== PF3D7_0406500 – NYN domain-containing protein, putative in Plasmodium falciparum [C0H491] ==

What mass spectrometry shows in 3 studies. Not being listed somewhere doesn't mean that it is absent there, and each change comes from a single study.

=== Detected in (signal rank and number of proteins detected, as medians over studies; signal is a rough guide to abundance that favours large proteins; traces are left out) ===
  gametocytes  rank 770 of 4300 (1 study)
  cultured cells  rank 1000 of 3800 (2 studies, 680 to 1300)
  stage V gametocytes  rank 910 of 2300 (1 study)

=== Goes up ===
  Plasmodium falciparum parasites in cultured human red blood cells, whole cell lysate | GID1 knockout vs wild type | 1.9× (n=5)
  Plasmodium falciparum parasites in cultured human red blood cells, whole cell lysate | GID2 knockout vs wild type | 2.9× (n=5)